## Proximity labeling by the ACINUS RSB domain versus a YFP control in Arabidopsis thaliana seedlings

ACINUS is a nuclear splicing regulator, and its short RSB domain is reported to bind the splicing factor SR45 and the protein SAP18. Seedlings expressing the RSB domain alone fused to the biotin ligase TurboID, in an acinus pnn double mutant, were treated with biotin, and biotinylated proteins were purified on streptavidin. These were compared with pull-downs from seedlings expressing TurboID-YFP from the ACINUS promoter.

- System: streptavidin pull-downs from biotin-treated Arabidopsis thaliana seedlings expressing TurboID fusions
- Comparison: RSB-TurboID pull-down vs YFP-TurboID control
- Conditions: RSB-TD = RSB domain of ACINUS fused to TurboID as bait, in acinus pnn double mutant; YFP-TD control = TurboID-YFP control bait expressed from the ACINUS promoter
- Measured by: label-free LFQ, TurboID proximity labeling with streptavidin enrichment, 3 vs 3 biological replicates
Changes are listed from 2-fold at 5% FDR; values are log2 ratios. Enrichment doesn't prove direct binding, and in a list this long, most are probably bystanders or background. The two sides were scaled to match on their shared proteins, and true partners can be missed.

Of 1858 proteins compared, 284 were enriched.

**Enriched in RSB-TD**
unknown protein (AT1G31870.2): +7.6, 3/3 agree; Protein kinase superfamily protein (AT3G25840): +7.5, 3/3 agree; unknown protein (At5g53930): +7.3, 3/3 agree; DEAD-box ATP-dependent RNA helicase 35 (RH35): +7.1, 3/3 agree; Uncharacterized zinc finger CCHC domain-containing protein At4g19190 (At4g19190): +6.6, 3/3 agree; unknown protein (AT5G53440.1): +6.6, 3/3 agree; Peptidyl-prolyl cis-trans isomerase CYP63 (CYP63): +6.3, 3/3 agree; Peptidyl-prolyl cis-trans isomerase CYP95 (CYP95): +6.2, 3/3 agree; Serine/arginine-rich splicing factor SR34A (SR34A): +5.6, 3/3 agree; RNA binding (RRM/RBD/RNP motifs) family protein (At3g12640): +5.4, 3/3 agree; splicing factor PWI domain-containing protein (At2g29210): +5.2, 3/3 agree; unknown protein (AT4G02720.1): +5.1, 3/3 agree; unknown protein (At5g53800): +5.0, 3/3 agree; FIP1[V]-like protein (FIPS5): +4.8, 3/3 agree.
N6-adenosine-methyltransferase non-catalytic subunit MTB (MTB): +4.8, 3/3 agree; Serine/arginine-rich splicing factor SR45 (SR45): +4.7, 3/3 agree; Protein kinase superfamily protein (AT1G67580.2): +4.7, 3/3 agree; Zinc finger C3H1 domain protein (At2g39580): +4.7, 3/3 agree; Glycine-rich RNA-binding protein RZ1C (RZ1C): +4.7, 3/3 agree; DEAD-box ATP-dependent RNA helicase 42 (RH42): +4.6, 3/3 agree; Zinc finger CCCH domain-containing protein 38 (At3g18640): +4.6, 3/3 agree; Splicing factor Cactin (CTN): +4.6, 3/3 agree; FUNCTIONS IN: molecular_function unknown (At3g49601): +4.5, 3/3 agree; Serine/arginine-rich-splicing factor SR34 (SR34): +4.4, 3/3 agree; LUC7 related protein (At3g03340): +4.3, 3/3 agree; Serine/arginine-rich SC35-like splicing factor SCL30 (SCL30): +4.2, 3/3 agree; FHA domain-containing protein DDL (DDL): +4.2, 3/3 agree; Cwf15 / Cwc15 cell cycle control family protein (AT3G13200.1): +4.1, 3/3 agree.
Coiled-coil domain-containing protein 55 (DUF2040) (At2g27285): +4.1, 3/3 agree; RNA recognition motif (RRM)-containing protein (AT3G23900): +4.1, 3/3 agree; H/ACA ribonucleoprotein complex subunit 2-like protein (At5g08180): +4.0, 3/3 agree; SUPPRESSOR-OF-WHITE-APRICOT/SURP RNA-binding domain containing protein 1 (SWAP1): +3.9, 3/3 agree; microfibrillar-associated protein-related (AT5G17900.1): +3.8, 3/3 agree; Protein RTF1 homolog (VIP5): +3.8, 3/3 agree; Histone deacetylase complex subunit SAP18 (At2g45640): +3.8, 3/3 agree; Zinc finger CCCH domain-containing protein 17 (At2g02160): +3.8, 3/3 agree; Splicing factor, CC1-like (AT2G16940): +3.8, 3/3 agree; SNW/SKI-interacting protein (SKIP): +3.7, 3/3 agree; DNAJ heat shock N-terminal domain-containing protein (At1g65280): +3.7, 3/3 agree; LUC7 N_terminus domain-containing protein (AT5G51410.3): +3.6, 3/3 agree; RNA-binding (RRM/RBD/RNP motifs) family protein (AT4G35785): +3.6, 3/3 agree; Putative H/ACA ribonucleoprotein complex subunit 1-like protein 1 (At3g03920): +3.5, 3/3 agree.
Pre-mRNA-processing protein 40A (PRP40A): +3.5, 3/3 agree; Uncharacterized protein At1g21580 (At1g21580): +3.5, 3/3 agree; DEAD-box ATP-dependent RNA helicase 26 (RH26): +3.5, 3/3 agree; RNA-binding motif protein 25 (RBM25): +3.4, 3/3 agree; Factor of DNA methylation 4 (FDM4): +3.4, 3/3 agree; Protein RDM16 (RDM16): +3.4, 3/3 agree; THO complex subunit 4C (ALY3): +3.4, 3/3 agree; Pre-mRNA-splicing factor ATP-dependent RNA helicase DEAH1 (ESP3): +3.4, 3/3 agree; MIF4G domain-containing protein / MA3 domain-containing protein (At1g80930): +3.3, 3/3 agree; Peptidyl-prolyl cis-trans isomerase CYP18-2 (CYP18-2): +3.3, 3/3 agree; RNA-binding (RRM/RBD/RNP motifs) family protein (At2g44710): +3.3, 3/3 agree; Pre-mRNA-splicing factor ATP-dependent RNA helicase DEAH7 (CUV): +3.2, 3/3 agree; SURP and G-patch domain-containing protein 1-like protein (At3g52120): +3.2, 3/3 agree; THO complex subunit 2 (THO2): +3.2, 3/3 agree.
Sterile alpha motif (SAM) domain-containing protein (AT1G70180): +3.2, 3/3 agree; Serrate RNA effector molecule (SE): +3.2, 3/3 agree; THO complex subunit 4B (ALY2): +3.1, 3/3 agree; Splicing factor U2af large subunit A (U2AF65A): +3.1, 3/3 agree; microfibrillar-associated protein-related (At4g08580): +3.1, 3/3 agree; Pre-mRNA-splicing factor SLU7-B (SMP2): +3.1, 3/3 agree; Nucleolin 1 (NUCL1): +3.0, 3/3 agree; Protein MOS2 (MOS2): +3.0, 3/3 agree; DNA-damage-repair/toleration protein 111 (DRT111): +3.0, 3/3 agree; RNA-binding protein-related (AT4G28990): +3.0, 3/3 agree; TurboID: +3.0, 3/3 agree; Reticulon-like protein B1 (RTNLB1): +2.9, 3/3 agree; H/ACA ribonucleoprotein complex subunit 4 (CBF5): +2.9, 3/3 agree; Histone-lysine N-methyltransferase ATXR3 (ATXR3): +2.9, 3/3 agree.
Transducin/WD40 repeat-like superfamily protein (At5g19920): +2.9, 3/3 agree; unknown protein (AT5G22040): +2.8, 3/3 agree; Peptidyl-prolyl cis-trans isomerase CYP57 (CYP57): +2.8, 3/3 agree; Serine/arginine-rich splicing factor RS31 (RS31): +2.8, 3/3 agree; G patch domain-containing protein TGH (TGH): +2.8, 3/3 agree; RNA-binding (RRM/RBD/RNP motifs) family protein (AT5G55670): +2.8, 3/3 agree; U1 small nuclear ribonucleoprotein 70 kDa (RNU1): +2.7, 3/3 agree; THO complex subunit 4A (ALY1): +2.7, 3/3 agree; Small nuclear ribonucleoprotein SmD3b (SMD3B): +2.7, 3/3 agree; FtsJ-like methyltransferase family protein (At4g25730): +2.7, 3/3 agree; glycine-rich protein (At1g27090): +2.7, 3/3 agree; splicing factor Prp18 family protein (At1g03140): +2.7, 3/3 agree; DGCR14-related (At3g07790): +2.7, 3/3 agree; Pre-mRNA-processing protein 40C (PRP40C): +2.6, 3/3 agree.
Protein SHORT ROOT IN SALT MEDIUM 1 (RSA1): +2.6, 3/3 agree; splicing factor, putative (At5g64270): +2.6, 3/3 agree; Serine/arginine-rich splicing factor RSZ22 (RSZ22): +2.6, 3/3 agree; 25S rRNA (cytosine-C(5))-methyltransferase NOP2A (NOP2A): +2.6, 3/3 agree; Pre-mRNA-splicing factor SLU7-A (SMP1): +2.6, 3/3 agree; RNA-binding (RRM/RBD/RNP motifs) family protein (At1g13190): +2.6, 3/3 agree; Zinc finger CCCH domain-containing protein 12 (At1g32360): +2.5, 3/3 agree; SUPPRESSOR OF ABI3-5 (SUA): +2.5, 3/3 agree; Protein RRC1 (RRC1): +2.5, 3/3 agree; Zinc finger CCCH domain-containing protein 4 (At1g07360): +2.4, 3/3 agree; crooked neck protein, putative / cell cycle protein, putative (At5g41770): +2.4, 3/3 agree; Small nuclear ribonucleoprotein family protein (AT2G47640): +2.4, 3/3 agree; Glycine-rich RNA-binding protein RZ1A (RZ1A): +2.4, 3/3 agree; DExH-box ATP-dependent RNA helicase DExH10 (HEN2): +2.4, 3/3 agree.
SAC3 family protein A (SAC3A): +2.4, 3/3 agree; SART-1 family protein DOT2 (DOT2): +2.4, 3/3 agree; Suppressor of mec-8 and unc-52 protein homolog 2 (SMU2): +2.4, 3/3 agree; Alba DNA/RNA-binding protein (At1g76010): +2.3, 3/3 agree; Transcription factor bHLH128 (BHLH128): +2.3, 3/3 agree; N(6)-adenosine-methyltransferase MT-A70-like (MTA): +2.3, 3/3 agree; AP3-complex subunit beta-A (AP3BA): +2.3, 3/3 agree; E3 ubiquitin-protein ligase CSU1 (CSU1): +2.3, 3/3 agree; 110 kDa U5 small nuclear ribonucleoprotein component CLO (CLO): +2.3, 3/3 agree; Probable pre-mRNA-splicing factor ATP-dependent RNA helicase DEAH5 (At3g26560): +2.3, 3/3 agree; Pre-mRNA-splicing factor 38 (PRP38): +2.2, 3/3 agree; Protein phosphatase 1 regulatory inhibitor subunit PPP1R8 homolog (At5g47790): +2.2, 3/3 agree; Serine/arginine-rich SC35-like splicing factor SCL30A (SCL30A): +2.2, 3/3 agree; DEAD-box ATP-dependent RNA helicase 40 (RH40): +2.2, 3/3 agree.
DEAD-box ATP-dependent RNA helicase 46 (RH46): +2.2, 3/3 agree; Protein COP1 SUPPRESSOR 2 (CSU2): +2.2, 3/3 agree; Transcriptional elongation regulator MINIYO (IYO): +2.2, 3/3 agree; Vacuolar fusion protein MON1 homolog (MON1): +2.2, 3/3 agree; Alba DNA/RNA-binding protein (AT1G20220.1): +2.2, 3/3 agree; Alba DNA/RNA-binding protein (At3g07030): +2.2, 3/3 agree; Transducin/WD40 repeat-like superfamily protein (At1g10580): +2.2, 3/3 agree; THO complex subunit 1 (THO1): +2.2, 3/3 agree; Pre-mRNA-processing factor 19 homolog 1 (PRP19A): +2.2, 3/3 agree; Large ribosomal subunit protein eL18y (RPL18B): +2.1, 3/3 agree; Pre-mRNA-processing-splicing factor 8A (PRP8A/PRP8B): +2.1, 3/3 agree; proline-rich spliceosome-associated (PSP) family protein (AT4G21660): +2.1, 3/3 agree; Transcription initiation factor TFIID subunit 15 (TAF15): +2.1, 3/3 agree; Transcription factor GTE4 (GTE4): +2.1, 3/3 agree.
rRNA 2'-O-methyltransferase fibrillarin 2 (FIB2): +2.1, 3/3 agree; FACT complex subunit SPT16 (SPT16): +2.1, 3/3 agree; AT2G19270 protein (At2g19270): +2.0, 3/3 agree; Calmodulin-like protein 12 (CML12): +2.0, 3/3 agree; COP1-interacting protein 7 (CIP7): +2.0, 3/3 agree; DnaJ protein ERDJ2A (ERDJ2A): +2.0, 3/3 agree; FACT complex subunit SSRP1 (SSRP1): +2.0, 3/3 agree; Probable nucleolar protein 5-2 (NOP5-2): +2.0, 3/3 agree; Large ribosomal subunit protein cL37 (PSRP5): +2.0, 3/3 agree; Putative DEAD-box ATP-dependent RNA helicase 29 (RH29): +2.0, 3/3 agree; Protein FREE1 (FREE1): +2.0, 3/3 agree; nucleic acid binding (AT2G02570): +1.9, 3/3 agree; Ubiquitin-ribosomal protein eS31x fusion protein (RPS27AC): +1.9, 3/3 agree; Glycine-rich RNA-binding protein 8 (RBG8): +1.9, 3/3 agree.
RGG repeats nuclear RNA binding protein C (RGGC): +1.9, 3/3 agree; unknown protein (AT1G73350): +1.9, 3/3 agree; Protein pleiotropic regulatory locus 1 (PRL1): +1.9, 3/3 agree; Proline-rich spliceosome-associated (PSP) family protein / zinc knuckle (CCHC-type) family protein (AT5G38600.1): +1.8, 3/3 agree; Suppressor of mec-8 and unc-52 protein homolog 1 (SMU1): +1.8, 3/3 agree; Probable nucleolar protein 5-1 (NOP5-1): +1.8, 3/3 agree; unknown protein (At3g02220): +1.8, 3/3 agree; DEAD-box ATP-dependent RNA helicase 7 (RH7): +1.8, 3/3 agree; E3 ubiquitin ligase PARAQUAT TOLERANCE 3 (PQT3): +1.8, 3/3 agree; Zinc finger CCCH domain-containing protein 41 (At3g27700): +1.8, 3/3 agree; Protein argonaute 1 (AGO1): +1.8, 3/3 agree; 29 kDa ribonucleoprotein, chloroplastic (CP29A): +1.8, 3/3 agree; RNA recognition motif (RRM)-containing protein (At4g12640): +1.8, 3/3 agree; Disease resistance protein RLM3 (RLM3): +1.8, 3/3 agree.
Small nuclear ribonucleoprotein SmD1b (SMD1B): +1.8, 3/3 agree; DEAD-box ATP-dependent RNA helicase 21 (RH21): +1.7, 3/3 agree; Cell division cycle 5-like protein (CDC5): +1.7, 3/3 agree; nucleotidyltransferases (At3g61690): +1.7, 3/3 agree; Pre-mRNA-processing factor 19 homolog 2 (PRP19B): +1.7, 3/3 agree; light-harvesting chlorophyll-protein complex II subunit B1 (AT2G34430.1): +1.7, 3/3 agree; 2S seed storage protein 4 (AT2S4): +1.7, 3/3 agree; GYF domain-containing protein (At1g27430): +1.7, 3/3 agree; 5'-3' exoribonuclease 3 (XRN3): +1.7, 3/3 agree; Phototropic-responsive NPH3 family protein NPY5 (NPY5): +1.6, 3/3 agree; Serine/arginine-rich splicing factor RS41 (RS41/RS40): +1.6, 3/3 agree; Protein PAF1 homolog (VIP2): +1.6, 3/3 agree; DDT domain-containing protein DDR4 (DDR4): +1.6, 3/3 agree; P-loop containing nucleoside triphosphate hydrolases superfamily protein (At1g06720): +1.6, 3/3 agree.
Protein MODIFIER OF SNC1 1 (MOS1): +1.5, 3/3 agree; Protein LEO1 homolog (VIP4): +1.5, 3/3 agree; rRNA 2'-O-methyltransferase fibrillarin 1 (FIB1): +1.5, 3/3 agree; Large ribosomal subunit protein eL15y (RPL15B/RPL15A): +1.5, 3/3 agree; Non-specific lipid-transfer protein 5 (LTP5): +1.5, 3/3 agree; Dormancy-associated protein homolog 3 (At1g56220): +1.5, 3/3 agree; Splicing factor-like protein 1 (SF1): +1.5, 3/3 agree; Peptidyl-prolyl cis-trans isomerase FKBP53 (FKBP53): +1.5, 3/3 agree; Septin and tuftelin-interacting protein 1 homolog 1 (STIPL1): +1.5, 3/3 agree; Style cell-cycle inhibitor 1 (SCI1): +1.5, 3/3 agree; Large ribosomal subunit protein eL19x (RPL19A): +1.4, 3/3 agree; homolog of nucleolar protein NOP56 (At1g56110): +1.4, 3/3 agree; Large ribosomal subunit protein eL19y (RPL19C): +1.4, 3/3 agree; Protein XAP5 CIRCADIAN TIMEKEEPER (XCT): +1.4, 3/3 agree.
GYF domain-containing protein (AT1G24300): +1.4, 3/3 agree; unknown protein (At5g13590): +1.4, 3/3 agree; Small ribosomal subunit protein eS6z (RPS6A): +1.4, 3/3 agree; Zinc finger CCCH domain-containing protein 1 (At1g01350/At5g06420): +1.4, 3/3 agree; Regulator of chromosome condensation (RCC1) family protein (At1g19880): +1.4, 3/3 agree; Tetratricopeptide repeat (TPR)-like superfamily protein (At5g28740): +1.4, 3/3 agree; Protein TIC 100 (TIC100): +1.4, 3/3 agree; THO complex subunit 5B (THO5B): +1.4, 3/3 agree; Lysine-specific demethylase REF6 (REF6): +1.4, 3/3 agree; Protein TIC 214 (TIC214): +1.4, 3/3 agree; GCIP-interacting family protein (At2g16860): +1.4, 3/3 agree; Duplicated homeodomain-like superfamily protein (At3g52250): +1.4, 3/3 agree; Protein virilizer homolog (VIR): +1.4, 3/3 agree; Protein decapping 5 (DCP5): +1.4, 3/3 agree.
Protein CTR9 homolog (VIP6): +1.4, 3/3 agree; DExH-box ATP-dependent RNA helicase DExH12 (BRR2A): +1.4, 3/3 agree; 2-oxoglutarate (2OG) and Fe(II)-dependent oxygenase superfamily protein (AT4G16330.1): +1.3, 3/3 agree; Small ribosomal subunit protein eS8z (RPS8A): +1.3, 3/3 agree; Transcription factor TCP22 (TCP22): +1.3, 3/3 agree; Protein WEAK CHLOROPLAST MOVEMENT UNDER BLUE LIGHT 1 (WEB1): +1.3, 3/3 agree; Protein MODIFIER OF SNC1 11 (MOS11): +1.3, 3/3 agree; Small ribosomal subunit protein eS6y (RPS6B): +1.3, 3/3 agree; Transducin/WD40 repeat-like superfamily protein (At2g20330): +1.3, 3/3 agree; 2S seed storage protein 2 (AT2S2): +1.2, 3/3 agree; Zinc finger CCCH domain-containing protein 30 (At2g41900): +1.2, 3/3 agree; Probable serine/threonine protein kinase IREH1 (IREH1): +1.2, 3/3 agree; Transcriptional repressor ILP1 (ILP1): +1.2, 3/3 agree; DEAD-box ATP-dependent RNA helicase 14 (RH14): +1.2, 3/3 agree.
THO complex subunit 4D (ALY4): +1.2, 3/3 agree; RNA-binding (RRM/RBD/RNP motifs) family protein (AT5G40490.1): +1.2, 3/3 agree; 12S seed storage protein CRB (CRB): +1.2, 3/3 agree; unknown protein (At3g59800): +1.2, 3/3 agree; Transcription elongation factor SPT6 homolog (SPT6): +1.2, 3/3 agree; Protein CDC73 homolog (CDC73): +1.2, 3/3 agree; Chaperone DnaJ-domain superfamily protein (At3g12170): +1.2, 3/3 agree; Cold shock protein 2 (CSP2): +1.2, 3/3 agree; Large ribosomal subunit protein eL28z (RPL28A): +1.2, 3/3 agree; 12S seed storage protein CRC (CRC): +1.1, 3/3 agree; Ubiquitin-associated/translation elongation factor EF1B protein (At5g53330): +1.1, 3/3 agree; Small ribosomal subunit protein uS12y (RPS23B/RPS23A): +1.1, 3/3 agree; Nitrate reductase [NADH] 1 (NIA1): +1.1, 3/3 agree; Histone deacetylase HDT2 (HDT2): +1.1, 3/3 agree.
RING/FYVE/PHD zinc finger superfamily protein (At1g32810): +1.1, 3/3 agree; Transcription factor TFIIE, alpha subunit (At1g03280): +1.1, 3/3 agree; Peptidyl-prolyl cis-trans isomerase CYP18-1 (CYP18-1): +1.1, 3/3 agree; U4/U6 small nuclear ribonucleoprotein PRP4-like protein (LIS): +1.1, 3/3 agree; Protein CHROMATIN REMODELING 5 (CHR5): +1.1, 3/3 agree; Caffeoyl-CoA O-methyltransferase 1 (CCOAOMT1): +1.1, 3/3 agree; Large ribosomal subunit protein eL18x (RPL18C): +1.1, 3/3 agree; Xyloglucan endotransglucosylase/hydrolase protein 24 (XTH24): +1.1, 3/3 agree; Pre-mRNA cleavage factor Im 25 kDa subunit 2 (CFIS2): +1.1, 3/3 agree; Small ribosomal subunit protein eS17x (RPS17C/RPS17B/RPS17D/…): +1.1, 3/3 agree; E3 ubiquitin ligase PQT3-like (At5g47430): +1.1, 3/3 agree; Small ribosomal subunit protein eS24z (RPS24A): +1.1, 3/3 agree; Large ribosomal subunit protein eL19z (RPL19B): +1.0, 3/3 agree; Large ribosomal subunit protein eL36y (RPL36B): +1.0, 3/3 agree.
Small ribosomal subunit protein eS26z (RPS26B): +1.0, 3/3 agree; Protein CHUP1, chloroplastic (CHUP1): +1.0, 3/3 agree; Non-specific lipid-transfer protein 2 (LTP2): +1.0, 2/2 agree; Protein ABA AND ROS SENSITIVE 1 (ARS1): +1.0, 3/3 agree; Protein TIC 56, chloroplastic (TIC56): +1.0, 3/3 agree; Nuclear transport factor 2 (NTF2): +1.0, 3/3 agree.

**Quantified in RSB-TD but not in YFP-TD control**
Transcription factor GTE2 (GTE2): 3/3 replicates; UPF0540 protein At1g62080 (At1g62080): 3/3 replicates; CAX-interacting protein 4 (CXIP4): 3/3 replicates; Splicing factor U2af large subunit B (U2AF65B): 3/3 replicates; transcriptional regulator family protein (AT1G29220): 3/3 replicates; tRNA/rRNA methyltransferase (SpoU) family protein (At2g19870): 3/3 replicates; RNA-binding (RRM/RBD/RNP motifs) family protein (At2g33435): 3/3 replicates; Serine/arginine-rich SC35-like splicing factor SCL33 (SCL33): 3/3 replicates; UPF0540 protein At1g62000 (At1g62000): 3/3 replicates; Family of unknown function (DUF577) (AT4G16530.1): 3/3 replicates; 109 kDa U5 small nuclear ribonucleoprotein component GFL (GFL): 3/3 replicates; Serine/arginine-rich splicing factor SC35 (SC35): 3/3 replicates; unknown protein (At2g25720): 3/3 replicates; Pre-mRNA splicing factor SR-like 1 (SRL1): 3/3 replicates; C2H2 and C2HC zinc fingers superfamily protein (AT3G05760): 3/3 replicates; mRNA cap guanine-N(7) methyltransferase 1 (At3g20650): 3/3 replicates; dentin sialophosphoprotein-related (AT5G52530): 3/3 replicates; Chloride channel protein CLC-a (CLC-A): 3/3 replicates; Reticulon-like protein B3 (RTNLB3): 3/3 replicates; Mitochondrial pyruvate carrier 4 (MPC4): 3/3 replicates.
UBP1-associated proteins 1A (UBA1A): 3/3 replicates; RNA-binding KH domain-containing protein (At3g32940): 3/3 replicates; Preprotein translocase subunit SCY1, chloroplastic (SCY1): 3/3 replicates; Cyclin-T1-5 (CYCT1-5): 3/3 replicates; inter-alpha-trypsin inhibitor heavy chain-related (At1g19110): 3/3 replicates; RNA-binding (RRM/RBD/RNP motifs) family protein (At2g33440): 3/3 replicates; Protein kinase superfamily protein (AT3G44850.1): 3/3 replicates; Large ribosomal subunit protein eL22y (RPL22C): 3/3 replicates; CD2-binding protein-related (AT5G09390): 3/3 replicates; unknown protein (AT1G80940): 3/3 replicates; unknown protein (At5g13970): 3/3 replicates; ENTH/VHS family protein (At5g10060): 3/3 replicates; Septum site-determining protein minD homolog, chloroplastic (MIND1): 3/3 replicates; KIN17-like protein (KIN17): 3/3 replicates; dentin sialophosphoprotein-related (At3g21290): 3/3 replicates; Pre-mRNA-processing protein 40B (PRP40B): 3/3 replicates; SWAP (Suppressor-of-White-APricot)/surp domain-containing protein (AT5G55100.1): 3/3 replicates; CASC3/Barentsz eIF4AIII binding (AT1G15280): 3/3 replicates; FLUCTUATING-LIGHT-ACCLIMATION protein 1, chloroplastic (FLAP1): 3/3 replicates; Uncharacterized protein At3g49140 (At3g49140): 3/3 replicates.

The enriched proteins are dominated by the splicing machinery. They include SR proteins (SR45, SR34, SR34A, SCL30, SCL33, SC35), U2AF65B, the U5 snRNP component GFL, Cactin, LUC7-related protein and the cyclophilins CYP63 and CYP95, together with the m6A writer subunit MTB and the polyadenylation factor FIPS5.